Akkermansia muciniphila Amuc_1223 – Orotidine-5'-phosphate decarboxylase [B2URG3]

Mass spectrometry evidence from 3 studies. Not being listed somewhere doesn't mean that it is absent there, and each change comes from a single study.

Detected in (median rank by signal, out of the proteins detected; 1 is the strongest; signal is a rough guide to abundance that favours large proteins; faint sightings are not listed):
- cultured cells  rank 460 of 950 (2 studies, 290 to 630)

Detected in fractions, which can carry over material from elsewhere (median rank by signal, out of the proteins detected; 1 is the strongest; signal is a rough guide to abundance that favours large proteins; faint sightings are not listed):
- cultured cells, extracellular vesicles  rank 220 of 1200 (1 study)

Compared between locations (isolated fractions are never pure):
- secreted fractions of Akkermansia muciniphila culture medium; extracellular vesicles vs EV-free supernatant: 2.2-fold higher (n=3)